# Glycine max transaldolase (LOC100789900)

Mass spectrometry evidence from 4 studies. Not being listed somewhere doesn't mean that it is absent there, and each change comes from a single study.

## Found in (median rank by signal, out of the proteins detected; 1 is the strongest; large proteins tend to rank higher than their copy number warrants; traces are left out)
* leaf | #620 of 4500 (2 studies, 540 to 700)
* alternative protein food | #750 of 4300 (1 study)
* miso (microbial community with Glycine max) | #480 of 1200 (1 study)
* tofu | #930 of 1300 (1 study)